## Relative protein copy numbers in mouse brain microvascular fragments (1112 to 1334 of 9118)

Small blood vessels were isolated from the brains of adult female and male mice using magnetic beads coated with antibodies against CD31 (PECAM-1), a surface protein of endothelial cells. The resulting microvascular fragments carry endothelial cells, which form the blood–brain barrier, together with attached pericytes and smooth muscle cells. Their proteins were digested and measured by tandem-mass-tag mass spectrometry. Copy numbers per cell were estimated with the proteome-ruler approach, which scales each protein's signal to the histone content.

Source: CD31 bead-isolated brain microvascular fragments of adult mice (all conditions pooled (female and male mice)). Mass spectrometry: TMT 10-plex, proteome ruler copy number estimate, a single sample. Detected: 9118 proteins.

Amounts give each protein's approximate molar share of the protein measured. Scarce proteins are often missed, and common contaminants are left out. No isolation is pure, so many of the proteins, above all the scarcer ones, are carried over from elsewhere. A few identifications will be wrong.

Eukaryotic translation initiation factor 3 subunit L (Eif3l): 0.014%; jumonji domain containing 6 (Jmjd6): 0.014%; heterogeneous nuclear ribonucleoprotein L (Hnrnpl): 0.014%; protein tyrosine phosphatase, receptor type, A (Ptpra): 0.014%; Uncharacterized protein C11orf98 homolog (1810009A15Rik): 0.014%; Propionyl-CoA carboxylase alpha chain, mitochondrial (Pcca): 0.014%; Tyrosine-protein phosphatase non-receptor type 11 (Ptpn11): 0.014%; Procathepsin L (Ctsl): 0.014%; sirtuin 2 (Sirt2): 0.013%; Bifunctional phosphoribosylaminoimidazole carboxylase/phosphoribosylaminoimidazole succinocarboxamide synthetase (Paics): 0.013%; Coatomer subunit beta' (Copb2): 0.013%; Ras-related protein Rap-2a (Rap2a): 0.013%; LSM4 homolog, U6 small nuclear RNA and mRNA degradation associated (Lsm4): 0.013%; Nitric oxide synthase 3 (Nos3): 0.013%; tubulointerstitial nephritis antigen-like 1 (Tinagl1): 0.013%; MICOS complex subunit Mic26 (Apoo): 0.013%; Polypyrimidine tract-binding protein 1 (Ptbp1): 0.013%; BCL2-antagonist/killer 1 (Bak1): 0.013%; clathrin, light polypeptide (Lca) (Clta): 0.013%; Protein NipSnap homolog 3B (Nipsnap3b): 0.013%; NADH dehydrogenase [ubiquinone] 1 beta subcomplex subunit 9 (Ndufb9): 0.013%; Ras-related protein Rab-35 (Rab35): 0.013%; Carbonyl reductase [NADPH] 3 (Cbr3): 0.013%; Protein LYRIC (Mtdh): 0.013%; Laminin subunit alpha-4 (Lama4): 0.013%; Histidine--tRNA ligase, cytoplasmic (Hars1): 0.013%; Acyl-CoA-binding protein (Dbi): 0.013%; Ubiquitin carboxyl-terminal hydrolase 14 (Usp14): 0.013%.
Glycine--tRNA ligase (Gars1): 0.013%; Alpha-actinin-1 (Actn1): 0.013%; ATP-binding cassette sub-family C member 4 (Abcc4): 0.013%; Dipeptidyl peptidase 4 (Dpp4): 0.013%; predicted gene 20390 (Gm20390): 0.013%; Arginine and glutamate-rich protein 1 (Arglu1): 0.013%; ADP-ribosylation factor-like protein 15 (Arl15): 0.013%; Flavin-containing monooxygenase 5 (Fmo5): 0.013%; Proteasome subunit alpha type-2 (Psma2): 0.013%; Inosine triphosphate pyrophosphatase (Itpa): 0.013%; sorting nexin 12 (Snx12): 0.013%; receptor accessory protein 5 (Reep5): 0.013%; transmembrane protein 106B (Tmem106b): 0.013%; NADH dehydrogenase [ubiquinone] 1 alpha subcomplex subunit 4-like 2 (Ndufa4l2): 0.013%; V-type proton ATPase 16 kDa proteolipid subunit c (Atp6v0c): 0.013%; Eukaryotic translation initiation factor 3 subunit C (Eif3c): 0.013%; Cell surface glycoprotein MUC18 (Mcam): 0.013%; Sorbitol dehydrogenase (Sord): 0.013%; Fas apoptotic inhibitory molecule (Faim): 0.013%; CD2-associated protein (Cd2ap): 0.013%; Adenylate kinase 2, mitochondrial (Ak2): 0.013%; Hepatic and glial cell adhesion molecule (Hepacam): 0.013%; Serine/threonine-protein phosphatase 2A 56 kDa regulatory subunit alpha isoform (Ppp2r5a): 0.013%; Acylphosphatase-2 (Acyp2): 0.013%; Stathmin (Stmn1): 0.013%; Prenylcysteine oxidase 1 (Pcyox1): 0.013%; Immunity-related GTPase family M protein 1 (Irgm1): 0.013%; Serum paraoxonase/lactonase 3 (Pon3): 0.013%.
selenoprotein F (Selenof): 0.013%; Calcium/calmodulin-dependent protein kinase type II subunit alpha (Camk2a): 0.013%; guanylate cyclase 1, soluble, beta 1 (Gucy1b1): 0.013%; Glutathione S-transferase Mu 2 (Gstm2): 0.013%; NADH dehydrogenase [ubiquinone] 1 beta subcomplex subunit 7 (Ndufb7): 0.013%; Large ribosomal subunit protein uL15 (Rpl27a): 0.013%; Apoptosis-associated speck-like protein containing a CARD (Pycard): 0.013%; Splicing factor 3B subunit 2 (Sf3b2): 0.013%; Protein phosphatase 1A (Ppm1a): 0.013%; Probable aminopeptidase NPEPL1 (Npepl1): 0.013%; Glycerol-3-phosphate dehydrogenase [NAD(+)], cytoplasmic (Gpd1): 0.013%; Proton-coupled zinc antiporter SLC30A1 (Slc30a1): 0.013%; Echinoderm microtubule-associated protein-like 1 (Eml1): 0.013%; vesicle transport through interaction with t-SNAREs 1A (Vti1a): 0.013%; U5 small nuclear ribonucleoprotein 40 kDa protein (Snrnp40): 0.013%; HIG1 domain family member 1B (Higd1b): 0.013%; Keratin, type II cytoskeletal 8 (Krt8): 0.013%; U6 snRNA-associated Sm-like protein LSm7 (Lsm7): 0.012%; TIP41-like protein (Tiprl): 0.012%; Inorganic pyrophosphatase 2, mitochondrial (Ppa2): 0.012%; Serine beta-lactamase-like protein LACTB, mitochondrial (Lactb): 0.012%; Protein phosphatase 1 regulatory subunit 7 (Ppp1r7): 0.012%; Ubiquitin-conjugating enzyme E2 H (Ube2h): 0.012%; Haloacid dehalogenase-like hydrolase domain-containing protein 2 (Hdhd2): 0.012%; 5'-AMP-activated protein kinase subunit gamma-1 (Prkag1): 0.012%; Prostaglandin G/H synthase 1 (Ptgs1): 0.012%; Cytochrome b-c1 complex subunit 8 (Uqcrq): 0.012%; Cytosol aminopeptidase (Lap3): 0.012%.
Puromycin-sensitive aminopeptidase (Npepps): 0.012%; NEDD8-conjugating enzyme Ubc12 (Ube2m): 0.012%; Cytochrome c oxidase subunit NDUFA4 (Ndufa4): 0.012%; Pro-cathepsin H (Ctsh): 0.012%; Staphylococcal nuclease domain-containing protein 1 (Snd1): 0.012%; Dr1 associated protein 1 (negative cofactor 2 alpha) (Drap1): 0.012%; pyruvate carboxylase (Pcx): 0.012%; Carbonyl reductase [NADPH] 2 (Cbr2): 0.012%; Large ribosomal subunit protein eL14 (Rpl14): 0.012%; Serine/threonine-protein phosphatase 6 catalytic subunit (Ppp6c): 0.012%; Rho-related GTP-binding protein RhoC (Rhoc): 0.012%; pinin (Pnn): 0.012%; Ornithine aminotransferase, mitochondrial (Oat): 0.012%; Arsenite methyltransferase (As3mt): 0.012%; Cytoplasmic dynein 1 light intermediate chain 2 (Dync1li2): 0.012%; Isoaspartyl peptidase/L-asparaginase (Asrgl1): 0.012%; Vesicular inhibitory amino acid transporter (Slc32a1): 0.012%; endoglin (Eng): 0.012%; acyl-Coenzyme A dehydrogenase family, member 8 (Acad8): 0.012%; Sodium- and chloride-dependent GABA transporter 1 (Slc6a1): 0.012%; nucleic acid binding protein 2 (Nabp2): 0.012%; ADP-ribosylation factor-like 6 interacting protein 1 (Arl6ip1): 0.012%; Antiviral innate immune response effector IFIT1 (Ifit1): 0.012%; Eukaryotic translation initiation factor 5A-2 (Eif5a2): 0.012%; Serine/threonine-protein phosphatase 2A 55 kDa regulatory subunit B alpha isoform (Ppp2r2a): 0.012%; utrophin (Utrn): 0.012%; N-myc-interactor (Nmi): 0.012%; Transmembrane emp24 domain-containing protein 4 (Tmed4): 0.012%.
LIM and senescent cell antigen-like domains 1 (Lims1): 0.012%; Nck-associated protein 1 (Nckap1): 0.012%; Sorting nexin-27 (Snx27): 0.012%; Omega-amidase NIT2 (Nit2): 0.012%; Eukaryotic peptide chain release factor subunit 1 (Etf1): 0.012%; Ras-related protein Rab-21 (Rab21): 0.012%; 3-ketodihydrosphingosine reductase (Kdsr): 0.012%; ATP-dependent Clp protease proteolytic subunit, mitochondrial (Clpp): 0.012%; ATP-dependent RNA helicase DDX1 (Ddx1): 0.012%; Protein RCC2 (Rcc2): 0.012%; Thioredoxin (Txn): 0.012%; Coatomer subunit alpha (Copa): 0.012%; Methylcrotonoyl-CoA carboxylase subunit alpha, mitochondrial (Mccc1): 0.012%; Neutral cholesterol ester hydrolase 1 (Nceh1): 0.012%; ATPase, Ca++ transporting, ubiquitous (Atp2a3): 0.012%; Actin-related protein 2/3 complex subunit 5-like protein (Arpc5l): 0.012%; Small ribosomal subunit protein eS12 (Rps12): 0.012%; Splicing factor U2AF 35 kDa subunit (U2af1): 0.012%; Interferon-inducible GTPase 1 (Iigp1): 0.012%; RNA transcription, translation and transport factor protein (RTRAF): 0.012%; Antigen peptide transporter 2 (Tap2): 0.012%; RAB23, member RAS oncogene family (Rab23): 0.012%; Adenine phosphoribosyltransferase (Aprt): 0.012%; cullin 5 (Cul5): 0.012%; ER membrane protein complex subunit 8 (Emc8): 0.012%; Hematopoietic lineage cell-specific protein (Hcls1): 0.012%; Eukaryotic translation initiation factor 3 subunit B (Eif3b): 0.012%; Laminin subunit alpha-1 (Lama1): 0.012%.
ERH mRNA splicing and mitosis factor (Erh): 0.012%; Ketosamine-3-kinase (Fn3krp): 0.011%; Dimethylaniline monooxygenase [N-oxide-forming] 2 (Fmo2): 0.011%; PAT complex subunit CCDC47 (Ccdc47): 0.011%; anti-silencing function 1A histone chaperone (Asf1a): 0.011%; ADP-ribose glycohydrolase OARD1 (Oard1): 0.011%; Iron-sulfur cluster assembly enzyme ISCU (Iscu): 0.011%; Methylthioribulose-1-phosphate dehydratase (Apip): 0.011%; Flotillin-1 (Flot1): 0.011%; CD200 molecule (Cd200): 0.011%; Pyrroline-5-carboxylate reductase 2 (Pycr2): 0.011%; Calponin-1 (Cnn1): 0.011%; Inorganic pyrophosphatase (Ppa1): 0.011%; sterile alpha motif domain containing 12 (Samd12): 0.011%; ribosome binding protein 1 (Rrbp1): 0.011%; Translin-associated protein X (Tsnax): 0.011%; ubiquinol-cytochrome c reductase complex assembly factor 2 (Uqcc2): 0.011%; Numb-like protein (Numbl): 0.011%; Cytochrome b-c1 complex subunit 9 (Uqcr10): 0.011%; Torsin-1A-interacting protein 1 (Tor1aip1): 0.011%; Prostaglandin reductase 2 (Ptgr2): 0.011%; Gamma-adducin (Add3): 0.011%; coiled-coil domain containing 50 (Ccdc50): 0.011%; Cytosolic 10-formyltetrahydrofolate dehydrogenase (Aldh1l1): 0.011%; 26S proteasome non-ATPase regulatory subunit 2 (Psmd2): 0.011%; UDP-glucose:glycoprotein glucosyltransferase 1 (Uggt1): 0.011%; DNA topoisomerase 1 (Top1): 0.011%; Transcription factor BTF3 homolog 4 (Btf3l4): 0.011%.
Enolase-phosphatase E1 (Enoph1): 0.011%; lipid droplet associated hydrolase (Ldah): 0.011%; Lipoma-preferred partner homolog (Lpp): 0.011%; SEC11 homolog A, signal peptidase complex subunit (Sec11a): 0.011%; Flotillin-2 (Flot2): 0.011%; Phosducin-like protein 3 (Pdcl3): 0.011%; COP9 signalosome complex subunit 4 (Cops4): 0.011%; Serine/threonine-protein phosphatase 2A catalytic subunit alpha isoform (Ppp2ca): 0.011%; Matrin-3 (Matr3): 0.011%; Glutamine amidotransferase-like class 1 domain-containing protein 1 (Gatd1): 0.011%; ferrochelatase (Fech): 0.011%; polymerase (RNA) II (DNA directed) polypeptide J (Polr2j): 0.011%; Glutamate--cysteine ligase regulatory subunit (Gclm): 0.011%; Ragulator complex protein LAMTOR2 (Lamtor2): 0.011%; Isoleucine--tRNA ligase, mitochondrial (Iars2): 0.011%; Glucose-6-phosphate 1-dehydrogenase X (G6pdx): 0.011%; 26S proteasome non-ATPase regulatory subunit 12 (Psmd12): 0.011%; Regulator of chromosome condensation (Rcc1): 0.011%; Cathepsin S (Ctss): 0.011%; Perilipin-3 (Plin3): 0.011%; papillary renal cell carcinoma (translocation-associated) (Prcc): 0.011%; mitochondrial ribosomal protein L23 (Mrpl23): 0.011%; ATP citrate lyase (Acly): 0.011%; Lactadherin (Mfge8): 0.011%; tubulin cofactor A (Tbca): 0.011%; phosphodiesterase 4C, cAMP specific (Pde4c): 0.011%; Serine/threonine-protein phosphatase CPPED1 (Cpped1): 0.011%; Proteasome subunit beta type-10 (Psmb10): 0.011%.
Inosine-5'-monophosphate dehydrogenase 2 (Impdh2): 0.011%; Nuclear receptor-interacting protein 2 (Nrip2): 0.011%; NHP2-like protein 1 (Snu13): 0.011%; Neuroplastin (Nptn): 0.011%; Guanine nucleotide-binding protein G(I)/G(S)/G(O) subunit gamma-2 (Gng2): 0.011%; Apolipoprotein A-I (Apoa1): 0.011%; Eukaryotic translation initiation factor 5 (Eif5): 0.011%; WD repeat domain 26 (Wdr26): 0.011%; Hippocalcin-like protein 4 (Hpcal4): 0.011%; Protein NDRG3 (Ndrg3): 0.011%; C-type lectin domain family 2 member D (Clec2d): 0.011%; Leukocyte elastase inhibitor A (Serpinb1a): 0.011%; Isochorismatase domain-containing protein 2A (Isoc2a): 0.011%; Phospholipid transfer protein (Pltp): 0.011%; Eukaryotic translation initiation factor 4B (Eif4b): 0.011%; SRSF protein kinase 1 (Srpk1): 0.011%; Nucleoside diphosphate kinase 3 (Nme3): 0.011%; Charged multivesicular body protein 6 (Chmp6): 0.011%; Armadillo repeat-containing protein 10 (Armc10): 0.011%; ring finger protein 113A2 (Rnf113a2): 0.011%; glia maturation factor, beta (Gmfb): 0.011%; Phospholipid scramblase 1 (Plscr1): 0.011%; Malonate--CoA ligase ACSF3, mitochondrial (Acsf3): 0.011%; interferon gamma inducible protein 47 (Ifi47): 0.01%; nuclear casein kinase and cyclin-dependent kinase substrate 1 (Nucks1): 0.01%; Semaphorin-7A (Sema7a): 0.01%; Protein-L-isoaspartate(D-aspartate) O-methyltransferase (Pcmt1): 0.01%.